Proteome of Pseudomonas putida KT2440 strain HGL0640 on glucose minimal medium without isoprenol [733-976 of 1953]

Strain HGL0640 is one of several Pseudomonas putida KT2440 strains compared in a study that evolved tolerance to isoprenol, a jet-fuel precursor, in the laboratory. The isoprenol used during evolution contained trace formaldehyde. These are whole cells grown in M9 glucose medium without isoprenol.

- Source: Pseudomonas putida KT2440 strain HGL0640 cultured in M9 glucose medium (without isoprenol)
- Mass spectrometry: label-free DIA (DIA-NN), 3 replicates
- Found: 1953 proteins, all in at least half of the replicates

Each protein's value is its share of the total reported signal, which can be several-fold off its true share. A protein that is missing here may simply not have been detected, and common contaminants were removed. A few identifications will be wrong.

{"Gene": "PP_5201", "Description": "UPF0149 protein PP_5201", "Share (ppm)": 200}
{"Gene": "murD", "Description": "UDP-N-acetylmuramoylalanine--D-glutamate ligase", "Share (ppm)": 200}
{"Gene": "PP_4552", "Description": "MaoC-like domain-containing protein", "Share (ppm)": 200}
{"Gene": "PP_2932", "Description": "Amidase family protein", "Share (ppm)": 200}
{"Gene": "ubiD", "Description": "3-octaprenyl-4-hydroxybenzoate carboxy-lyase", "Share (ppm)": 200}
{"Gene": "mvaB", "Description": "hydroxymethylglutaryl-CoA lyase", "Share (ppm)": 200}
{"Gene": "PP_2442", "Description": "UPF0502 protein PP_2442", "Share (ppm)": 200}
{"Gene": "PP_1658", "Description": "Nucleoprotein/polynucleotide-associated enzyme", "Share (ppm)": 200}
{"Gene": "PP_4283", "Description": "Transcriptional regulator, GntR family", "Share (ppm)": 200}
{"Gene": "PP_3383", "Description": "Gluconate 2-dehydrogenase flavoprotein subunit", "Share (ppm)": 200}
{"Gene": "ydfG", "Description": "3-hydroxy acid dehydrogenase, NADP-dependent / malonic semialdehyde reductase", "Share (ppm)": 190}
{"Gene": "thiO", "Description": "Glycine oxidase", "Share (ppm)": 190}
{"Gene": "murC", "Description": "UDP-N-acetylmuramate--L-alanine ligase", "Share (ppm)": 190}
{"Gene": "tolQ", "Description": "Tol-Pal system protein TolQ", "Share (ppm)": 190}
{"Gene": "PP_5055", "Description": "Sulfurtransferase", "Share (ppm)": 190}
{"Gene": "hemF", "Description": "Oxygen-dependent coproporphyrinogen-III oxidase", "Share (ppm)": 190}
{"Gene": "PP_3157", "Description": "Histidinol-phosphatase", "Share (ppm)": 190}
{"Gene": "ghrB", "Description": "2-ketoaldonate reductase / hydroxypyruvate/glyoxylate reductase", "Share (ppm)": 190}
{"Gene": "exbD", "Description": "Biopolymer transport protein ExbD", "Share (ppm)": 190}
{"Gene": "PP_0116", "Description": "Lipoprotein", "Share (ppm)": 190}
{"Gene": "rhlE-I", "Description": "DEAD-box ATP-dependent RNA helicase RhpA", "Share (ppm)": 190}
{"Gene": "hprA", "Description": "Glycerate dehydrogenase", "Share (ppm)": 190}
{"Gene": "hemC", "Description": "Porphobilinogen deaminase", "Share (ppm)": 190}
{"Gene": "minE", "Description": "Cell division topological specificity factor", "Share (ppm)": 190}
{"Gene": "PP_2099", "Description": "DUF469 domain-containing protein", "Share (ppm)": 190}
{"Gene": "PP_5391", "Description": "Uncharacterized protein", "Share (ppm)": 190}
{"Gene": "ugpQ", "Description": "Glycerophosphoryl diester phosphodiesterase", "Share (ppm)": 190}
{"Gene": "ribA", "Description": "GTP cyclohydrolase-2", "Share (ppm)": 190}
{"Gene": "cysG", "Description": "Siroheme synthase", "Share (ppm)": 190}
{"Gene": "petB", "Description": "Cytochrome b", "Share (ppm)": 190}
{"Gene": "PP_2370", "Description": "DUF934 domain-containing protein", "Share (ppm)": 190}
{"Gene": "PP_2422", "Description": "Carboxymuconolactone decarboxylase-like domain-containing protein", "Share (ppm)": 190}
{"Gene": "fpr-II", "Description": "ferredoxin--NADP(+) reductase", "Share (ppm)": 190}
{"Gene": "PP_0396", "Description": "UPF0229 protein PP_0396", "Share (ppm)": 190}
{"Gene": "glmS", "Description": "Glutamine--fructose-6-phosphate aminotransferase [isomerizing]", "Share (ppm)": 190}
{"Gene": "PP_4950", "Description": "Metalloprotease TldD/E C-terminal domain-containing protein", "Share (ppm)": 190}
{"Gene": "PP_2331", "Description": "Inactive transglutaminase fused to 7 transmembrane helices", "Share (ppm)": 190}
{"Gene": "fliS", "Description": "Flagellar secretion chaperone FliS", "Share (ppm)": 190}
{"Gene": "PP_4268", "Description": "Nucleoid-associated protein PP_4268", "Share (ppm)": 190}
{"Gene": "fruR", "Description": "", "Share (ppm)": 190}
{"Gene": "mrcA", "Description": "Penicillin-binding protein 1A", "Share (ppm)": 190}
{"Gene": "dnaX", "Description": "DNA polymerase III subunit gamma/tau", "Share (ppm)": 180}
{"Gene": "aotP", "Description": "Arginine/ornithine transport ATP-binding protein AotP", "Share (ppm)": 180}
{"Gene": "PP_1720", "Description": "Alcohol dehydrogenase, zinc-containing", "Share (ppm)": 180}
{"Gene": "gnd", "Description": "", "Share (ppm)": 180}
{"Gene": "fruB", "Description": "phosphoenolpyruvate--protein phosphotransferase", "Share (ppm)": 180}
{"Gene": "PP_2215", "Description": "Acetyl-CoA acetyltransferase", "Share (ppm)": 180}
{"Gene": "mcpQ", "Description": "Methyl-accepting chemotaxis protein McpQ", "Share (ppm)": 180}
{"Gene": "vacJ", "Description": "VacJ lipoprotein", "Share (ppm)": 180}
{"Gene": "kdsA2", "Description": "2-dehydro-3-deoxyphosphooctonate aldolase 2", "Share (ppm)": 180}
{"Gene": "PP_2486", "Description": "NADH-dependent flavin oxidoreductase, Oye family", "Share (ppm)": 180}
{"Gene": "coaBC", "Description": "", "Share (ppm)": 180}
{"Gene": "PP_0765", "Description": "Adhesin", "Share (ppm)": 180}
{"Gene": "ihfA", "Description": "Integration host factor subunit alpha", "Share (ppm)": 180}
{"Gene": "PP_2355", "Description": "Response regulator receiver protein", "Share (ppm)": 180}
{"Gene": "PP_4018", "Description": "Acetyltransferase, GNAT family", "Share (ppm)": 180}
{"Gene": "pcnB", "Description": "Poly(A) polymerase I", "Share (ppm)": 180}
{"Gene": "copA", "Description": "", "Share (ppm)": 180}
{"Gene": "PP_1838", "Description": "Sulfatase N-terminal domain-containing protein", "Share (ppm)": 180}
{"Gene": "PP_2664", "Description": "histidine kinase", "Share (ppm)": 180}
{"Gene": "PP_0375", "Description": "Prolyl oligopeptidase family protein", "Share (ppm)": 180}
{"Gene": "PP_3693", "Description": "Transcriptional regulator MvaT, P16 subunit", "Share (ppm)": 180}
{"Gene": "rsmH", "Description": "Ribosomal RNA small subunit methyltransferase H", "Share (ppm)": 180}
{"Gene": "PP_2182", "Description": "ProQ/FinO domain-containing protein", "Share (ppm)": 180}
{"Gene": "PP_2827", "Description": "Alcohol dehydrogenase, zinc-containing", "Share (ppm)": 180}
{"Gene": "PP_4819", "Description": "Zinc finger/thioredoxin putative domain-containing protein", "Share (ppm)": 170}
{"Gene": "PP_3186", "Description": "Aminopyrimidine aminohydrolase", "Share (ppm)": 170}
{"Gene": "darP", "Description": "Dual-action ribosomal maturation protein DarP", "Share (ppm)": 170}
{"Gene": "PP_1878", "Description": "Uncharacterized protein", "Share (ppm)": 170}
{"Gene": "braG", "Description": "", "Share (ppm)": 170}
{"Gene": "PP_0852", "Description": "Transcriptional regulator, Cro/CI family", "Share (ppm)": 170}
{"Gene": "yghU", "Description": "GSH-dependent disulfide bond oxidoreductase", "Share (ppm)": 170}
{"Gene": "fabF", "Description": "3-oxoacyl-[acyl-carrier-protein] synthase 2", "Share (ppm)": 170}
{"Gene": "ycgM", "Description": "Isomerase/hydrolase", "Share (ppm)": 170}
{"Gene": "PP_2161", "Description": "Chromosome partitioning protein ParA", "Share (ppm)": 170}
{"Gene": "algQ", "Description": "Transcriptional regulatory protein AlgQ", "Share (ppm)": 170}
{"Gene": "PP_5154", "Description": "D-2-hydroxyglutarate dehydrogenase", "Share (ppm)": 170}
{"Gene": "fabZ", "Description": "3-hydroxyacyl-[acyl-carrier-protein] dehydratase FabZ", "Share (ppm)": 170}
{"Gene": "dacB", "Description": "D-alanyl-D-alanine carboxypeptidase", "Share (ppm)": 170}
{"Gene": "apeB", "Description": "Probable M18 family aminopeptidase 2", "Share (ppm)": 170}
{"Gene": "PP_4776", "Description": "AsnC family transcriptional regulator", "Share (ppm)": 170}
{"Gene": "mqo2", "Description": "Probable malate:quinone oxidoreductase 2", "Share (ppm)": 170}
{"Gene": "PP_4562", "Description": "Uncharacterized protein", "Share (ppm)": 170}
{"Gene": "glpE", "Description": "Thiosulfate sulfurtransferase GlpE", "Share (ppm)": 170}
{"Gene": "allE", "Description": "S-ureidoglycine aminohydrolase", "Share (ppm)": 170}
{"Gene": "rlmI", "Description": "Ribosomal RNA large subunit methyltransferase I", "Share (ppm)": 170}
{"Gene": "rsmI", "Description": "Ribosomal RNA small subunit methyltransferase I", "Share (ppm)": 170}
{"Gene": "phoP", "Description": "Two component system DNA-binding transcriptional dual regulator", "Share (ppm)": 170}
{"Gene": "PP_1476", "Description": "YaeQ family protein", "Share (ppm)": 170}
{"Gene": "PP_1816", "Description": "Alcohol dehydrogenase, zinc-containing", "Share (ppm)": 170}
{"Gene": "pdxH", "Description": "Pyridoxine/pyridoxamine 5'-phosphate oxidase", "Share (ppm)": 170}
{"Gene": "acnA", "Description": "", "Share (ppm)": 170}
{"Gene": "PP_1987", "Description": "Methlytransferase, UbiE/COQ5 family", "Share (ppm)": 170}
{"Gene": "pepP", "Description": "Xaa-Pro aminopeptidase", "Share (ppm)": 170}
{"Gene": "PP_4517", "Description": "YecA family protein", "Share (ppm)": 170}
{"Gene": "PP_3145", "Description": "DUF3313 domain-containing protein", "Share (ppm)": 160}
{"Gene": "phnA", "Description": "", "Share (ppm)": 160}
{"Gene": "coq7", "Description": "3-demethoxyubiquinol 3-hydroxylase", "Share (ppm)": 160}
{"Gene": "PP_2233", "Description": "Hydrolase, isochorismatase family", "Share (ppm)": 160}
{"Gene": "anr", "Description": "", "Share (ppm)": 160}
{"Gene": "PP_1207", "Description": "HIT domain-containing protein", "Share (ppm)": 160}
{"Gene": "nudF", "Description": "ADP-ribose pyrophosphatase", "Share (ppm)": 160}
{"Gene": "PP_2292", "Description": "Uncharacterized protein", "Share (ppm)": 160}
{"Gene": "glxR", "Description": "Tartronate semialdehyde reductase", "Share (ppm)": 160}
{"Gene": "lptA", "Description": "Lipopolysaccharide export system protein LptA", "Share (ppm)": 160}
{"Gene": "PP_1646", "Description": "Thioredoxin", "Share (ppm)": 160}
{"Gene": "PP_0658", "Description": "Homocysteine S-methyltransferase family protein", "Share (ppm)": 160}
{"Gene": "ilvA-I", "Description": "L-threonine dehydratase", "Share (ppm)": 160}
{"Gene": "trhO", "Description": "tRNA uridine(34) hydroxylase", "Share (ppm)": 160}
{"Gene": "scpC", "Description": "Propionyl-CoA:succinate CoA transferase", "Share (ppm)": 160}
{"Gene": "bioD", "Description": "ATP-dependent dethiobiotin synthetase BioD", "Share (ppm)": 160}
{"Gene": "prpF", "Description": "Aconitate isomerase", "Share (ppm)": 160}
{"Gene": "ydcS", "Description": "Polyamine ABC transporter, periplasmic polyamine-binding protein", "Share (ppm)": 160}
{"Gene": "mnmG", "Description": "tRNA uridine 5-carboxymethylaminomethyl modification enzyme MnmG", "Share (ppm)": 160}
{"Gene": "era", "Description": "GTPase Era", "Share (ppm)": 160}
{"Gene": "mlaD", "Description": "Phospholipid ABC transporter binding protein", "Share (ppm)": 160}
{"Gene": "ybgI", "Description": "GTP cyclohydrolase 1 type 2 homolog", "Share (ppm)": 160}
{"Gene": "PP_3382", "Description": "Gluconate 2-dehydrogenase cytochrome c subunit", "Share (ppm)": 160}
{"Gene": "hemH", "Description": "Ferrochelatase", "Share (ppm)": 160}
{"Gene": "glgB", "Description": "1,4-alpha-glucan branching enzyme GlgB", "Share (ppm)": 160}
{"Gene": "nudC", "Description": "NAD-capped RNA hydrolase NudC", "Share (ppm)": 160}
{"Gene": "mmsB", "Description": "3-hydroxyisobutyrate dehydrogenase", "Share (ppm)": 160}
{"Gene": "yheS", "Description": "Probable ATP-binding protein YheS", "Share (ppm)": 160}
{"Gene": "PP_5229", "Description": "DUF484 family protein", "Share (ppm)": 160}
{"Gene": "fleN", "Description": "", "Share (ppm)": 160}
{"Gene": "lipB", "Description": "Octanoyltransferase", "Share (ppm)": 160}
{"Gene": "pcaR", "Description": "Transcription regulatory protein (Pca regulon)", "Share (ppm)": 160}
{"Gene": "pta", "Description": "Phosphate acetyltransferase", "Share (ppm)": 150}
{"Gene": "PP_2947", "Description": "Transcriptional regulator MvaT, P16 subunit", "Share (ppm)": 150}
{"Gene": "PP_5378", "Description": "Metal-binding protein", "Share (ppm)": 150}
{"Gene": "phaA", "Description": "Poly(3-hydroxyalkanoate) polymerase 1", "Share (ppm)": 150}
{"Gene": "PP_0584", "Description": "Methyl-accepting chemotaxis transducer", "Share (ppm)": 150}
{"Gene": "PP_4198", "Description": "OmpA family protein", "Share (ppm)": 150}
{"Gene": "PP_0599", "Description": "Paraquat-inducible protein B", "Share (ppm)": 150}
{"Gene": "rsmG", "Description": "Ribosomal RNA small subunit methyltransferase G", "Share (ppm)": 150}
{"Gene": "PP_0581", "Description": "3-oxoacyl-(Acyl-carrier-protein) reductase", "Share (ppm)": 150}
{"Gene": "PP_1908", "Description": "Peptidase", "Share (ppm)": 150}
{"Gene": "yegQ", "Description": "Peptidase", "Share (ppm)": 150}
{"Gene": "mcpG", "Description": "Methyl-accepting chemotaxis protein McpG", "Share (ppm)": 150}
{"Gene": "PP_4720", "Description": "RNA binding protein", "Share (ppm)": 150}
{"Gene": "tas", "Description": "Protein tas", "Share (ppm)": 150}
{"Gene": "mnmA", "Description": "tRNA-specific 2-thiouridylase MnmA", "Share (ppm)": 150}
{"Gene": "thyA", "Description": "Thymidylate synthase", "Share (ppm)": 150}
{"Gene": "PP_2128", "Description": "CheV-like chemotaxis protein", "Share (ppm)": 150}
{"Gene": "pilH", "Description": "Protein PilH", "Share (ppm)": 150}
{"Gene": "rpiA", "Description": "Ribose-5-phosphate isomerase A", "Share (ppm)": 150}
{"Gene": "PP_1348", "Description": "8-oxo-dGTP diphosphatase", "Share (ppm)": 150}
{"Gene": "rpoE", "Description": "RNA polymerase sigma factor", "Share (ppm)": 150}
{"Gene": "nuoE", "Description": "NADH-quinone oxidoreductase subunit E", "Share (ppm)": 150}
{"Gene": "PP_0820", "Description": "GCN5-related N-acetyltransferase", "Share (ppm)": 150}
{"Gene": "ptxS", "Description": "HTH-type transcriptional regulator PtxS", "Share (ppm)": 150}
{"Gene": "hisP", "Description": "Histidine lysine / arginine / ornithine ABC transporter-ATP binding subunit", "Share (ppm)": 150}
{"Gene": "mlaF", "Description": "Intermembrane phospholipid transport system ATP-binding protein MlaF", "Share (ppm)": 150}
{"Gene": "hslV", "Description": "ATP-dependent protease subunit HslV", "Share (ppm)": 140}
{"Gene": "PP_4633", "Description": "SMc04008-like domain-containing protein", "Share (ppm)": 140}
{"Gene": "clpV", "Description": "Protein ClpV1", "Share (ppm)": 140}
{"Gene": "PP_4760", "Description": "Alcohol dehydrogenase, zinc-containing", "Share (ppm)": 140}
{"Gene": "argA", "Description": "Amino-acid acetyltransferase", "Share (ppm)": 140}
{"Gene": "folP", "Description": "Dihydropteroate synthase", "Share (ppm)": 140}
{"Gene": "PP_3384", "Description": "Gluconate 2-dehydrogenase gamma subunit", "Share (ppm)": 140}
{"Gene": "rpmD", "Description": "Large ribosomal subunit protein uL30", "Share (ppm)": 140}
{"Gene": "ltaE", "Description": "L-threonine aldolase", "Share (ppm)": 140}
{"Gene": "cpoB", "Description": "Cell division coordinator CpoB", "Share (ppm)": 140}
{"Gene": "calB", "Description": "Aldehyde dehydrogenase", "Share (ppm)": 140}
{"Gene": "PP_4983", "Description": "Tryptophan 2-monooxygenase", "Share (ppm)": 140}
{"Gene": "paaH", "Description": "", "Share (ppm)": 140}
{"Gene": "gtsC", "Description": "Mannose/glucose ABC transporter, permease protein", "Share (ppm)": 140}
{"Gene": "PP_0973", "Description": "Nucleoid-associated protein PP_0973", "Share (ppm)": 140}
{"Gene": "PP_3649", "Description": "Transcriptional regulator, GntR family", "Share (ppm)": 140}
{"Gene": "copB", "Description": "", "Share (ppm)": 140}
{"Gene": "PP_1358", "Description": "Heme iron utilization protein", "Share (ppm)": 140}
{"Gene": "PP_5395", "Description": "N(4)-bis(aminopropyl)spermidine synthase C-terminal domain-containing protein", "Share (ppm)": 140}
{"Gene": "rmlA", "Description": "", "Share (ppm)": 140}
{"Gene": "ohr", "Description": "Organic hydroperoxide resistance protein", "Share (ppm)": 140}
{"Gene": "PP_4911", "Description": "ABC-type transport auxiliary lipoprotein component domain-containing protein", "Share (ppm)": 140}
{"Gene": "atpB", "Description": "ATP synthase subunit a", "Share (ppm)": 140}
{"Gene": "thiE", "Description": "Thiamine-phosphate synthase", "Share (ppm)": 140}
{"Gene": "pcaD", "Description": "3-oxoadipate enol-lactonase 2", "Share (ppm)": 140}
{"Gene": "betT-III", "Description": "Choline/carnitine/betaine transporter BetTC", "Share (ppm)": 140}
{"Gene": "degS", "Description": "Quality control serine endoprotease DegS", "Share (ppm)": 140}
{"Gene": "PP_2081", "Description": "Putative phosphoenolpyruvate synthase regulatory protein", "Share (ppm)": 140}
{"Gene": "ycgB", "Description": "Type IV piliation protein", "Share (ppm)": 140}
{"Gene": "PP_0919", "Description": "ATPase", "Share (ppm)": 140}
{"Gene": "fusB", "Description": "Elongation factor G 2", "Share (ppm)": 130}
{"Gene": "bioA", "Description": "Adenosylmethionine-8-amino-7-oxononanoate aminotransferase", "Share (ppm)": 130}
{"Gene": "rimO", "Description": "Ribosomal protein uS12 methylthiotransferase RimO", "Share (ppm)": 130}
{"Gene": "oxyR", "Description": "Oxidative and nitrosative stress transcriptional dual regulator", "Share (ppm)": 130}
{"Gene": "metW", "Description": "Methionine biosynthesis protein MetW", "Share (ppm)": 130}
{"Gene": "PP_1289", "Description": "UPF0246 protein PP_1289", "Share (ppm)": 130}
{"Gene": "PP_1779", "Description": "Lipopolysaccharide ABC export system, ATP-binding protein", "Share (ppm)": 130}
{"Gene": "PP_3558", "Description": "Amino acid transporter, periplasmic amino acid-binding protein", "Share (ppm)": 130}
{"Gene": "cstA", "Description": "", "Share (ppm)": 130}
{"Gene": "cysM", "Description": "Cysteine synthase", "Share (ppm)": 130}
{"Gene": "PP_0886", "Description": "DUF541 domain-containing protein", "Share (ppm)": 130}
{"Gene": "thrB", "Description": "Homoserine kinase", "Share (ppm)": 130}
{"Gene": "folE1", "Description": "GTP cyclohydrolase 1 1", "Share (ppm)": 130}
{"Gene": "trpG", "Description": "", "Share (ppm)": 130}
{"Gene": "ybeZ", "Description": "PhoH-like protein", "Share (ppm)": 130}
{"Gene": "PP_1309", "Description": "Z-ring associated protein G", "Share (ppm)": 130}
{"Gene": "queA", "Description": "S-adenosylmethionine:tRNA ribosyltransferase-isomerase", "Share (ppm)": 130}
{"Gene": "PP_0335", "Description": "Glutathione S-transferase family protein", "Share (ppm)": 130}
{"Gene": "yejA", "Description": "Microcin C transporter-periplasmic binding protein", "Share (ppm)": 130}
{"Gene": "panB", "Description": "3-methyl-2-oxobutanoate hydroxymethyltransferase", "Share (ppm)": 130}
{"Gene": "PP_4104", "Description": "Glutathione S-transferase family protein", "Share (ppm)": 130}
{"Gene": "cbcX", "Description": "Choline / betaine / carnitine ABC transporter-substrate binding protein", "Share (ppm)": 130}
{"Gene": "fliN", "Description": "Flagellar motor switch protein FliN", "Share (ppm)": 130}
{"Gene": "PP_5324", "Description": "Response regulator", "Share (ppm)": 130}
{"Gene": "cheB1", "Description": "Protein-glutamate methylesterase/protein-glutamine glutaminase of group 1 operon", "Share (ppm)": 130}
{"Gene": "PP_0165", "Description": "GGDEF domain protein", "Share (ppm)": 130}
{"Gene": "PP_0017", "Description": "Transcriptional regulator", "Share (ppm)": 130}
{"Gene": "PP_1910", "Description": "Large ribosomal RNA subunit accumulation protein YceD", "Share (ppm)": 130}
{"Gene": "PP_0768", "Description": "Response regulator/TPR domain protein", "Share (ppm)": 130}
{"Gene": "thiD", "Description": "hydroxymethylpyrimidine kinase", "Share (ppm)": 130}
{"Gene": "ilvA-II", "Description": "L-threonine dehydratase", "Share (ppm)": 130}
{"Gene": "omlA", "Description": "", "Share (ppm)": 130}
{"Gene": "PP_5332", "Description": "Putative glucose-6-phosphate 1-epimerase", "Share (ppm)": 130}
{"Gene": "PP_2677", "Description": "Quinoprotein dehydrogenase-associated SoxYZ-like carrier", "Share (ppm)": 130}
{"Gene": "dnaE", "Description": "", "Share (ppm)": 130}
{"Gene": "gmk", "Description": "Guanylate kinase", "Share (ppm)": 130}
{"Gene": "trmA", "Description": "tRNA/tmRNA (uracil-C(5))-methyltransferase", "Share (ppm)": 130}
{"Gene": "dppA-II", "Description": "Dipeptide ABC transporter-periplasmic binding protein", "Share (ppm)": 130}
{"Gene": "moaB-I", "Description": "Molybdenum cofactor biosynthesis protein B", "Share (ppm)": 130}
{"Gene": "bfr", "Description": "", "Share (ppm)": 130}
{"Gene": "PP_1236", "Description": "Glycine cleavage system transcriptional repressor", "Share (ppm)": 120}
{"Gene": "PP_1235", "Description": "thioredoxin-dependent peroxiredoxin", "Share (ppm)": 120}
{"Gene": "lctP", "Description": "", "Share (ppm)": 120}
{"Gene": "trmB", "Description": "tRNA (guanine-N(7)-)-methyltransferase", "Share (ppm)": 120}
{"Gene": "nuoL", "Description": "NADH-quinone oxidoreductase subunit L", "Share (ppm)": 120}
{"Gene": "PP_4539", "Description": "Transcriptional regulator, LysR family", "Share (ppm)": 120}
{"Gene": "PP_0592", "Description": "Oxidoreductase, short chain dehydrogenase/reductase family", "Share (ppm)": 120}
{"Gene": "ycaC-I", "Description": "Hydrolase", "Share (ppm)": 120}
{"Gene": "quiP", "Description": "Acyl-homoserine lactone acylase QuiP", "Share (ppm)": 120}
{"Gene": "PP_4589", "Description": "D-isomer specific 2-hydroxyacid dehydrogenase family protein", "Share (ppm)": 120}
{"Gene": "PP_3547", "Description": "2,3-dihydroxy-2,3-dihydro-p-cumate dehydrogenase", "Share (ppm)": 120}
{"Gene": "gshA", "Description": "Glutamate--cysteine ligase", "Share (ppm)": 120}
{"Gene": "ccoN-I", "Description": "cytochrome-c oxidase", "Share (ppm)": 120}
{"Gene": "zinU", "Description": "P-loop guanosine triphosphatase-dependent zinc chaperone", "Share (ppm)": 120}
{"Gene": "hflD", "Description": "High frequency lysogenization protein HflD homolog", "Share (ppm)": 120}
{"Gene": "PP_0949", "Description": "Nucleotide-binding protein PP_0949", "Share (ppm)": 120}
{"Gene": "PP_3909", "Description": "Uncharacterized protein", "Share (ppm)": 120}
{"Gene": "hyi", "Description": "Hydroxypyruvate isomerase", "Share (ppm)": 120}
{"Gene": "PP_2462", "Description": "Lipoprotein", "Share (ppm)": 120}
{"Gene": "PP_4682", "Description": "Uncharacterized protein", "Share (ppm)": 120}
{"Gene": "PP_0860", "Description": "Sulfite reductase, flavoprotein component", "Share (ppm)": 120}